## Proteome of human MDA-MB-231 breast cancer cells grown as 3D spheroids (rows 1–435 of 5656)

MDA-MB-231 is a triple-negative, basal-like breast cancer cell line with a mesenchymal, highly invasive character. The cells were grown alone for a week as loose spheroids in ultra-low-attachment plates in a serum-free mammary medium. They were then dissociated and sorted by flow cytometry. These spheroids were the baseline for co-culture with neural progenitor cells derived from human embryonic stem cells.

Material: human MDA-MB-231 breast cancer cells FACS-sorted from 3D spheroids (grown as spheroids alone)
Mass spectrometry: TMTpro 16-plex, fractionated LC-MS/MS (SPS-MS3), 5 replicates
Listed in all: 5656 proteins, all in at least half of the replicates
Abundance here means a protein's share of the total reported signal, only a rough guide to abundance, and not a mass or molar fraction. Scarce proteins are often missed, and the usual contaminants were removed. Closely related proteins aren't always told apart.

| symbol | accession | amount (%) | detected in |
| --- | --- | --- | --- |
| AHNAK | Q09666 | 1.3 | 5/5 |
| VIM | P08670 | 1.1 | 5/5 |
| PLEC | Q15149 | 0.94 | 5/5 |
| FLNB | O75369 | 0.77 | 5/5 |
| HSP90AA1 | P07900 | 0.58 | 5/5 |
| MYH9 | P35579 | 0.55 | 5/5 |
| HSPA8 | P11142 | 0.54 | 5/5 |
| GAPDH | P04406 | 0.52 | 5/5 |
| DYNC1H1 | Q14204 | 0.48 | 5/5 |
| LMNA | P02545 | 0.47 | 5/5 |
| ENO1 | P06733 | 0.45 | 5/5 |
| FLNC | Q14315 | 0.44 | 5/5 |
| HSP90B1 | P14625 | 0.42 | 5/5 |
| ACTN1 | P12814 | 0.42 | 5/5 |
| FLNA | P21333 | 0.42 | 5/5 |
| HSPA5 | P11021 | 0.41 | 5/5 |
| ACTN4 | O43707 | 0.4 | 5/5 |
| SPTBN1 | Q01082 | 0.36 | 5/5 |
| SPTAN1 | Q13813 | 0.34 | 5/5 |
| HSP90AB1 | P08238 | 0.33 | 5/5 |
| HNRNPM | P52272 | 0.31 | 5/5 |
| EZR | P15311 | 0.31 | 5/5 |
| MSN | P26038 | 0.29 | 5/5 |
| EEF2 | P13639 | 0.29 | 5/5 |
| TLN1 | Q9Y490 | 0.28 | 5/5 |
| HSPD1 | P10809 | 0.28 | 5/5 |
| CLTC | Q00610 | 0.27 | 5/5 |
| P4HB | P07237 | 0.26 | 5/5 |
| PGK1 | P00558 | 0.26 | 5/5 |
| PKM | P14618 | 0.25 | 5/5 |
| HSPA9 | P38646 | 0.25 | 5/5 |
| TUBB3 | Q13509 | 0.25 | 5/5 |
| PDIA4 | P13667 | 0.24 | 5/5 |
| STIP1 | P31948 | 0.24 | 5/5 |
| NCL | P19338 | 0.23 | 5/5 |
| TUBA1A | Q71U36 | 0.22 | 5/5 |
| ANXA2 | P07355 | 0.22 | 5/5 |
| PDIA3 | P30101 | 0.21 | 5/5 |
| VCP | P55072 | 0.21 | 5/5 |
| HNRNPU | Q00839 | 0.21 | 5/5 |
| EIF3A | Q14152 | 0.21 | 5/5 |
| TKT | P29401 | 0.2 | 5/5 |
| UBA1 | P22314 | 0.2 | 5/5 |
| IQGAP1 | P46940 | 0.2 | 5/5 |
| VCL | P18206 | 0.19 | 5/5 |
| FASN | P49327 | 0.19 | 5/5 |
| MACF1 | Q9UPN3 | 0.19 | 5/5 |
| TPR | P12270 | 0.19 | 5/5 |
| PRKDC | P78527 | 0.18 | 5/5 |
| MAP4 | E7EVA0 | 0.18 | 5/5 |
| GDI2 | P50395 | 0.18 | 5/5 |
| LDHA | P00338 | 0.17 | 5/5 |
| GANAB | Q14697 | 0.17 | 5/5 |
| PRDX1 | Q06830 | 0.17 | 5/5 |
| HNRNPA2B1 | P22626 | 0.17 | 5/5 |
| HSPA4 | P34932 | 0.17 | 5/5 |
| ACTB | A0A2R8Y793 | 0.17 | 5/5 |
| RPS3 | P23396 | 0.16 | 5/5 |
| LRPPRC | P42704 | 0.16 | 5/5 |
| RPL5 | P46777 | 0.16 | 5/5 |
| HNRNPK | P61978 | 0.16 | 5/5 |
| HNRNPA1 | P09651 | 0.16 | 5/5 |
| H4C1 | P62805 | 0.15 | 5/5 |
| PFN1 | P07737 | 0.15 | 5/5 |
| ACLY | P53396 | 0.15 | 5/5 |
| SERPINB6 | P35237 | 0.15 | 5/5 |
| YWHAE | P62258 | 0.15 | 5/5 |
| DST | Q03001 | 0.15 | 5/5 |
| EIF4G1 | Q04637 | 0.15 | 5/5 |
| EEF1A2 | Q05639 | 0.15 | 5/5 |
| CCT2 | P78371 | 0.15 | 5/5 |
| ATP5F1B | P06576 | 0.15 | 5/5 |
| ATP5F1A | P25705 | 0.14 | 5/5 |
| DDB1 | Q16531 | 0.14 | 5/5 |
| GPI | P06744 | 0.14 | 5/5 |
| MDH2 | P40926 | 0.14 | 5/5 |
| NUDC | Q9Y266 | 0.14 | 5/5 |
| DSP | P15924 | 0.13 | 5/5 |
| DDX39B | Q13838 | 0.13 | 5/5 |
| CCT8 | P50990 | 0.13 | 5/5 |
| GLUD1 | P00367 | 0.13 | 5/5 |
| POTEF | A5A3E0 | 0.13 | 3/5 |
| KHSRP | Q92945 | 0.13 | 5/5 |
| MAP1B | P46821 | 0.13 | 5/5 |
| HSPA1A | P0DMV8 | 0.13 | 5/5 |
| HYOU1 | Q9Y4L1 | 0.13 | 5/5 |
| TPM3 | P06753 | 0.12 | 5/5 |
| MTHFD1 | P11586 | 0.12 | 5/5 |
| SND1 | Q7KZF4 | 0.12 | 5/5 |
| PABPC1 | P11940 | 0.12 | 5/5 |
| NUMA1 | Q14980 | 0.12 | 5/5 |
| CLIC1 | O00299 | 0.12 | 5/5 |
| H2BC18 | Q5QNW6 | 0.12 | 5/5 |
| NME2 | P22392 | 0.12 | 5/5 |
| KTN1 | Q86UP2 | 0.12 | 5/5 |
| CALR | P27797 | 0.12 | 5/5 |
| DNM2 | P50570 | 0.12 | 5/5 |
| PSMD2 | Q13200 | 0.12 | 5/5 |
| TALDO1 | P37837 | 0.11 | 5/5 |
| PDCD6IP | Q8WUM4 | 0.11 | 5/5 |
| PGM1 | P36871 | 0.11 | 5/5 |
| EPRS1 | P07814 | 0.11 | 5/5 |
| CCT5 | P48643 | 0.11 | 5/5 |
| EEF1D | P29692 | 0.11 | 5/5 |
| XRCC5 | P13010 | 0.11 | 5/5 |
| CFL1 | P23528 | 0.11 | 5/5 |
| PSMC5 | P62195 | 0.11 | 5/5 |
| SRSF1 | Q07955 | 0.11 | 5/5 |
| GARS1 | P41250 | 0.11 | 5/5 |
| HUWE1 | Q7Z6Z7 | 0.11 | 5/5 |
| ARHGDIA | P52565 | 0.11 | 5/5 |
| GSTO1 | P78417 | 0.11 | 5/5 |
| LARS1 | Q9P2J5 | 0.11 | 5/5 |
| PABPC4 | Q13310 | 0.11 | 5/5 |
| ILF3 | Q12906 | 0.11 | 5/5 |
| DDX46 | A0A0C4DG89 | 0.11 | 5/5 |
| DHX9 | Q08211 | 0.11 | 5/5 |
| ALDOA | P04075 | 0.11 | 5/5 |
| DES | P17661 | 0.11 | 5/5 |
| HNRNPD | Q14103 | 0.11 | 5/5 |
| SF3B2 | Q13435 | 0.11 | 5/5 |
| PSMC3 | P17980 | 0.11 | 5/5 |
| TAGLN2 | P37802 | 0.1 | 5/5 |
| SMC2 | O95347 | 0.1 | 5/5 |
| HNRNPC | P07910 | 0.1 | 5/5 |
| EIF4A3 | P38919 | 0.1 | 5/5 |
| EEF1G | P26641 | 0.1 | 5/5 |
| ANXA6 | P08133 | 0.1 | 5/5 |
| NPEPPS | P55786 | 0.1 | 5/5 |
| TGM2 | P21980 | 0.1 | 5/5 |
| PFKP | Q01813 | 0.1 | 5/5 |
| HNRNPAB | Q99729 | 0.1 | 5/5 |
| LMNB2 | Q03252 | 0.1 | 5/5 |
| EIF4A1 | P60842 | 0.1 | 5/5 |
| NONO | Q15233 | 0.099 | 5/5 |
| KIF5B | P33176 | 0.099 | 5/5 |
| CTSD | P07339 | 0.099 | 5/5 |
| GDI1 | P31150 | 0.098 | 5/5 |
| PSMD11 | O00231 | 0.098 | 5/5 |
| EEF1A1 | P68104 | 0.098 | 5/5 |
| EHD1 | Q9H4M9 | 0.098 | 5/5 |
| RANBP2 | P49792 | 0.098 | 5/5 |
| XRCC6 | P12956 | 0.097 | 5/5 |
| ERP29 | P30040 | 0.096 | 5/5 |
| DARS1 | P14868 | 0.096 | 5/5 |
| TARS1 | P26639 | 0.095 | 5/5 |
| SYNCRIP | O60506 | 0.095 | 5/5 |
| DDX3X | O00571 | 0.094 | 5/5 |
| EFHD2 | Q96C19 | 0.094 | 5/5 |
| SSB | P05455 | 0.094 | 5/5 |
| EIF2S1 | P05198 | 0.094 | 5/5 |
| GOLGA4 | Q13439 | 0.094 | 5/5 |
| NAMPT | P43490 | 0.094 | 5/5 |
| PLS3 | P13797 | 0.094 | 5/5 |
| VARS1 | P26640 | 0.093 | 5/5 |
| PYGB | P11216 | 0.093 | 5/5 |
| EIF3B | P55884 | 0.092 | 5/5 |
| SNRNP200 | O75643 | 0.092 | 5/5 |
| SCP2 | P22307 | 0.092 | 5/5 |
| ANXA5 | P08758 | 0.092 | 5/5 |
| DDX5 | P17844 | 0.092 | 5/5 |
| DDX17 | Q92841 | 0.092 | 5/5 |
| RPL4 | P36578 | 0.091 | 5/5 |
| CARS1 | P49589 | 0.091 | 5/5 |
| MATR3 | A8MXP9 | 0.091 | 5/5 |
| IMPDH2 | P12268 | 0.091 | 5/5 |
| IARS1 | P41252 | 0.091 | 5/5 |
| HNRNPR | O43390 | 0.091 | 5/5 |
| MYH10 | P35580 | 0.09 | 5/5 |
| RPS3A | P61247 | 0.09 | 5/5 |
| IARS2 | Q9NSE4 | 0.089 | 5/5 |
| SMC3 | Q9UQE7 | 0.089 | 5/5 |
| CSDE1 | O75534 | 0.088 | 5/5 |
| PYGL | P06737 | 0.088 | 5/5 |
| HSPE1 | P61604 | 0.088 | 5/5 |
| RPS7 | P62081 | 0.088 | 5/5 |
| OGDH | Q02218 | 0.087 | 5/5 |
| CAP1 | Q01518 | 0.087 | 5/5 |
| PRPF8 | Q6P2Q9 | 0.087 | 5/5 |
| PSMD6 | Q15008 | 0.087 | 5/5 |
| PARP1 | P09874 | 0.087 | 5/5 |
| MVP | Q14764 | 0.086 | 5/5 |
| EIF4A2 | Q14240 | 0.086 | 5/5 |
| SSRP1 | Q08945 | 0.086 | 5/5 |
| RPS13 | P62277 | 0.085 | 5/5 |
| SERPINB1 | P30740 | 0.085 | 5/5 |
| LDHB | P07195 | 0.084 | 5/5 |
| HDLBP | Q00341 | 0.084 | 5/5 |
| NPM1 | P06748 | 0.084 | 5/5 |
| SFPQ | P23246 | 0.084 | 5/5 |
| TRIM28 | Q13263 | 0.083 | 5/5 |
| SMC4 | Q9NTJ3 | 0.083 | 5/5 |
| SF3A1 | Q15459 | 0.082 | 5/5 |
| MYOF | Q9NZM1 | 0.081 | 5/5 |
| PPIA | P62937 | 0.081 | 5/5 |
| SERPINH1 | P50454 | 0.081 | 5/5 |
| EEA1 | Q15075 | 0.081 | 5/5 |
| PSMC2 | P35998 | 0.081 | 5/5 |
| GTF2I | P78347 | 0.081 | 5/5 |
| EFTUD2 | Q15029 | 0.08 | 5/5 |
| RPL10A | P62906 | 0.08 | 5/5 |
| UPF1 | Q92900 | 0.08 | 5/5 |
| RPS9 | P46781 | 0.08 | 5/5 |
| NAP1L1 | P55209 | 0.08 | 5/5 |
| CAND1 | Q86VP6 | 0.079 | 5/5 |
| WDR1 | O75083 | 0.079 | 5/5 |
| SF3B1 | O75533 | 0.079 | 5/5 |
| GSN | P06396 | 0.079 | 5/5 |
| LMNB1 | P20700 | 0.079 | 5/5 |
| RPS16 | P62249 | 0.079 | 5/5 |
| PA2G4 | Q9UQ80 | 0.079 | 5/5 |
| DHX15 | O43143 | 0.079 | 5/5 |
| HK1 | P19367 | 0.078 | 5/5 |
| TPM1 | P09493 | 0.078 | 5/5 |
| GSTP1 | P09211 | 0.078 | 5/5 |
| CACYBP | Q9HB71 | 0.078 | 5/5 |
| ITGB1 | P05556 | 0.077 | 5/5 |
| GCN1 | Q92616 | 0.076 | 5/5 |
| SUPT16H | Q9Y5B9 | 0.076 | 5/5 |
| HNRNPA3 | P51991 | 0.076 | 5/5 |
| CCT4 | P50991 | 0.076 | 5/5 |
| CDC37 | Q16543 | 0.076 | 5/5 |
| TNKS1BP1 | Q9C0C2 | 0.075 | 5/5 |
| RPL7 | P18124 | 0.075 | 5/5 |
| LIMA1 | Q9UHB6 | 0.075 | 5/5 |
| PGD | P52209 | 0.075 | 5/5 |
| TUBB4B | P68371 | 0.075 | 5/5 |
| CCT3 | P49368 | 0.075 | 5/5 |
| OLA1 | Q9NTK5 | 0.075 | 5/5 |
| CAPN2 | P17655 | 0.074 | 5/5 |
| CCT6A | P40227 | 0.074 | 5/5 |
| S100A4 | P26447 | 0.074 | 5/5 |
| CAVIN1 | Q6NZI2 | 0.074 | 5/5 |
| TCP1 | P17987 | 0.074 | 5/5 |
| SF3B3 | Q15393 | 0.073 | 5/5 |
| ADGRE5 | P48960 | 0.073 | 5/5 |
| CCT7 | Q99832 | 0.073 | 5/5 |
| SUPT6H | Q7KZ85 | 0.073 | 5/5 |
| PAFAH1B1 | P43034 | 0.073 | 5/5 |
| CKAP5 | Q14008 | 0.073 | 5/5 |
| SNRPA | P09012 | 0.072 | 5/5 |
| PAICS | P22234 | 0.072 | 5/5 |
| TCERG1 | O14776 | 0.072 | 5/5 |
| CAPG | P40121 | 0.072 | 5/5 |
| HNRNPL | P14866 | 0.072 | 5/5 |
| MAPRE1 | Q15691 | 0.072 | 5/5 |
| SRRM2 | Q9UQ35 | 0.072 | 5/5 |
| SRSF9 | Q13242 | 0.071 | 5/5 |
| TPI1 | P60174 | 0.071 | 5/5 |
| COPG1 | Q9Y678 | 0.071 | 5/5 |
| RAD50 | Q92878 | 0.071 | 5/5 |
| CAD | P27708 | 0.07 | 5/5 |
| RPL15 | P61313 | 0.07 | 5/5 |
| ELAVL1 | Q15717 | 0.07 | 5/5 |
| TRIM25 | Q14258 | 0.07 | 5/5 |
| EIF2S2 | P20042 | 0.07 | 5/5 |
| HNRNPUL2 | Q1KMD3 | 0.07 | 5/5 |
| RPSA | P08865 | 0.07 | 5/5 |
| CSE1L | P55060 | 0.069 | 5/5 |
| ACADVL | P49748 | 0.069 | 5/5 |
| PC | P11498 | 0.069 | 5/5 |
| G6PD | P11413 | 0.069 | 5/5 |
| RPS2 | P15880 | 0.069 | 5/5 |
| SERPINB9 | P50453 | 0.069 | 5/5 |
| KPNB1 | Q14974 | 0.069 | 5/5 |
| RTCB | Q9Y3I0 | 0.069 | 5/5 |
| RPL27 | P61353 | 0.068 | 5/5 |
| THRAP3 | Q9Y2W1 | 0.068 | 5/5 |
| RARS1 | P54136 | 0.068 | 5/5 |
| UTRN | P46939 | 0.068 | 5/5 |
| PRDX6 | P30041 | 0.067 | 5/5 |
| PSMD12 | O00232 | 0.067 | 5/5 |
| PGAM1 | P18669 | 0.067 | 5/5 |
| EIF5 | P55010 | 0.067 | 5/5 |
| ARPC2 | O15144 | 0.067 | 5/5 |
| GOT2 | P00505 | 0.067 | 5/5 |
| ANXA1 | P04083 | 0.066 | 5/5 |
| AP2B1 | P63010 | 0.066 | 5/5 |
| HNRNPDL | O14979 | 0.066 | 5/5 |
| PUF60 | Q9UHX1 | 0.066 | 5/5 |
| DCTN1 | Q14203 | 0.066 | 5/5 |
| CS | O75390 | 0.066 | 5/5 |
| DIAPH1 | O60610 | 0.066 | 5/5 |
| SHMT2 | P34897 | 0.065 | 5/5 |
| COPA | P53621 | 0.065 | 5/5 |
| PSMC6 | P62333 | 0.065 | 5/5 |
| CNN3 | Q15417 | 0.065 | 5/5 |
| GOT1 | P17174 | 0.065 | 5/5 |
| COPB2 | P35606 | 0.065 | 5/5 |
| EHD2 | Q9NZN4 | 0.065 | 5/5 |
| NAA15 | Q9BXJ9 | 0.065 | 5/5 |
| YARS1 | P54577 | 0.065 | 5/5 |
| ERO1A | Q96HE7 | 0.064 | 5/5 |
| TUBB2A | Q13885 | 0.064 | 5/5 |
| CLIP1 | P30622 | 0.064 | 5/5 |
| TPM2 | P07951 | 0.063 | 5/5 |
| COPB1 | P53618 | 0.063 | 5/5 |
| USP5 | P45974 | 0.063 | 5/5 |
| MYH14 | Q7Z406 | 0.063 | 5/5 |
| AARS1 | P49588 | 0.063 | 5/5 |
| ILF2 | Q12905 | 0.062 | 5/5 |
| HNRNPUL1 | Q9BUJ2 | 0.062 | 5/5 |
| GLOD4 | Q9HC38 | 0.062 | 5/5 |
| PSME3 | P61289 | 0.062 | 5/5 |
| PSMA3 | P25788 | 0.062 | 5/5 |
| HNRNPH1 | P31943 | 0.062 | 5/5 |
| STAT1 | P42224 | 0.062 | 5/5 |
| VAT1 | Q99536 | 0.062 | 5/5 |
| PSME2 | Q9UL46 | 0.062 | 5/5 |
| UBA6 | A0AVT1 | 0.061 | 5/5 |
| PHB1 | P35232 | 0.061 | 5/5 |
| EIF3I | Q13347 | 0.061 | 5/5 |
| EIF3F | O00303 | 0.061 | 5/5 |
| LARP7 | Q4G0J3 | 0.06 | 5/5 |
| ZNF185 | O15231 | 0.06 | 5/5 |
| SUB1 | P53999 | 0.06 | 5/5 |
| PLOD1 | Q02809 | 0.06 | 5/5 |
| CHD4 | Q14839 | 0.06 | 5/5 |
| SNRNP70 | P08621 | 0.059 | 5/5 |
| LAP3 | P28838 | 0.059 | 5/5 |
| HARS1 | P12081 | 0.059 | 5/5 |
| RPL17 | P18621 | 0.059 | 5/5 |
| ACAT1 | P24752 | 0.059 | 5/5 |
| ACACA | Q13085 | 0.059 | 5/5 |
| MCM6 | Q14566 | 0.059 | 5/5 |
| SH3KBP1 | Q96B97 | 0.059 | 5/5 |
| HNRNPF | P52597 | 0.059 | 5/5 |
| PSMD3 | O43242 | 0.059 | 5/5 |
| CLIC4 | Q9Y696 | 0.058 | 5/5 |
| ACTR3 | P61158 | 0.058 | 5/5 |
| MCM4 | P33991 | 0.058 | 5/5 |
| PPP2R1A | P30153 | 0.058 | 5/5 |
| PSMD1 | Q99460 | 0.057 | 5/5 |
| RRBP1 | Q9P2E9 | 0.057 | 5/5 |
| ANP32B | Q92688 | 0.057 | 5/5 |
| MKI67 | P46013 | 0.057 | 5/5 |
| RPLP0 | P05388 | 0.057 | 5/5 |
| SLK | Q9H2G2 | 0.057 | 5/5 |
| MRPL15 | Q9P015 | 0.056 | 5/5 |
| TXNRD1 | Q16881 | 0.056 | 5/5 |
| FH | P07954 | 0.056 | 5/5 |
| EIF3C | Q99613 | 0.056 | 5/5 |
| AKAP9 | Q99996 | 0.056 | 5/5 |
| G3BP1 | Q13283 | 0.056 | 5/5 |
| AHCY | P23526 | 0.055 | 5/5 |
| DLD | P09622 | 0.055 | 5/5 |
| LONP1 | P36776 | 0.055 | 5/5 |
| HEXB | P07686 | 0.055 | 5/5 |
| DPYSL2 | A0A1C7CYX9 | 0.055 | 5/5 |
| YWHAZ | P63104 | 0.055 | 5/5 |
| ABCE1 | P61221 | 0.055 | 5/5 |
| WARS1 | P23381 | 0.055 | 5/5 |
| ABCF1 | Q8NE71 | 0.054 | 5/5 |
| MYL12B | O14950 | 0.054 | 5/5 |
| TPT1 | P13693 | 0.054 | 5/5 |
| MYO1C | O00159 | 0.054 | 5/5 |
| ACO1 | P21399 | 0.054 | 5/5 |
| HSPH1 | Q92598 | 0.054 | 5/5 |
| ASNS | P08243 | 0.054 | 5/5 |
| NIBAN2 | Q96TA1 | 0.054 | 5/5 |
| RACK1 | P63244 | 0.053 | 5/5 |
| ACOT7 | O00154 | 0.053 | 5/5 |
| ATIC | P31939 | 0.053 | 5/5 |
| QARS1 | P47897 | 0.053 | 5/5 |
| ANXA3 | P12429 | 0.053 | 5/5 |
| PDHA1 | P08559 | 0.053 | 5/5 |
| NARS1 | O43776 | 0.053 | 5/5 |
| LTA4H | P09960 | 0.052 | 5/5 |
| SMARCA1 | P28370 | 0.052 | 5/5 |
| KARS1 | Q15046 | 0.052 | 5/5 |
| CAPN1 | P07384 | 0.052 | 5/5 |
| PDHB | P11177 | 0.052 | 5/5 |
| SRM | P19623 | 0.052 | 5/5 |
| PNP | P00491 | 0.052 | 5/5 |
| TFRC | P02786 | 0.052 | 5/5 |
| MRTO4 | Q9UKD2 | 0.052 | 5/5 |
| TXNDC5 | Q8NBS9 | 0.052 | 5/5 |
| MYO6 | Q9UM54 | 0.052 | 5/5 |
| LMO7 | Q8WWI1 | 0.051 | 5/5 |
| TLN2 | Q9Y4G6 | 0.051 | 5/5 |
| FUBP3 | Q96I24 | 0.051 | 5/5 |
| TRAP1 | Q12931 | 0.051 | 5/5 |
| SART3 | Q15020 | 0.051 | 5/5 |
| CDK1 | P06493 | 0.05 | 5/5 |
| PDIA6 | Q15084 | 0.05 | 5/5 |
| OAT | P04181 | 0.05 | 5/5 |
| CAST | P20810 | 0.05 | 5/5 |
| FXR1 | P51114 | 0.05 | 5/5 |
| EIF3L | Q9Y262 | 0.05 | 5/5 |
| XRN2 | Q9H0D6 | 0.05 | 5/5 |
| MYLK | Q15746 | 0.05 | 5/5 |
| UBR4 | Q5T4S7 | 0.05 | 5/5 |
| ATP6V1A | P38606 | 0.05 | 5/5 |
| HADHA | P40939 | 0.049 | 5/5 |
| NES | P48681 | 0.049 | 5/5 |
| YLPM1 | P49750 | 0.049 | 5/5 |
| PRDX3 | P30048 | 0.049 | 5/5 |
| IPO5 | O00410 | 0.049 | 5/5 |
| SMCHD1 | A6NHR9 | 0.049 | 5/5 |
| BCLAF1 | Q9NYF8 | 0.049 | 5/5 |
| PSMA7 | O14818 | 0.049 | 5/5 |
| LGALS1 | P09382 | 0.049 | 5/5 |
| MACROH2A1 | O75367 | 0.049 | 5/5 |
| RPL3 | P39023 | 0.049 | 5/5 |
| RPL21 | P46778 | 0.049 | 5/5 |
| XPO1 | O14980 | 0.049 | 5/5 |
| CAPZB | P47756 | 0.049 | 5/5 |
| SMC1A | Q14683 | 0.049 | 5/5 |
| PLIN3 | O60664 | 0.049 | 5/5 |
| CDC5L | Q99459 | 0.049 | 5/5 |
| SRRT | Q9BXP5 | 0.048 | 5/5 |
| CD2AP | Q9Y5K6 | 0.048 | 5/5 |
| NOP56 | O00567 | 0.048 | 5/5 |
| USP7 | Q93009 | 0.048 | 5/5 |
| NSF | P46459 | 0.048 | 5/5 |
| SFN | P31947 | 0.048 | 5/5 |
| P4HA1 | P13674 | 0.048 | 5/5 |
| NT5E | P21589 | 0.048 | 5/5 |
| RPL13 | P26373 | 0.048 | 5/5 |
| UGGT1 | Q9NYU2 | 0.048 | 5/5 |
| PDLIM1 | O00151 | 0.048 | 5/5 |
| PRMT5 | O14744 | 0.048 | 5/5 |
| CTNND1 | O60716 | 0.048 | 5/5 |
| TJP2 | Q9UDY2 | 0.048 | 5/5 |
| RPL7A | P62424 | 0.047 | 5/5 |
| DDX21 | Q9NR30 | 0.047 | 5/5 |
| HGS | O14964 | 0.047 | 5/5 |
| PTBP1 | P26599 | 0.047 | 5/5 |
| SUPT5H | O00267 | 0.047 | 5/5 |
| SEPTIN9 | Q9UHD8 | 0.047 | 5/5 |
| RPS4X | P62701 | 0.047 | 5/5 |
| MCM7 | P33993 | 0.047 | 5/5 |
| RPL35A | P18077 | 0.047 | 5/5 |
| PSMA1 | P25786 | 0.047 | 5/5 |
| TUBB6 | Q9BUF5 | 0.047 | 5/5 |

Vimentin is second only to AHNAK, and no keratin appears near the top, consistent with the mesenchymal phenotype of this line. Filamins, ezrin, moesin, talin and vinculin are also prominent, reflecting an actin cytoskeleton geared to adhesion and migration.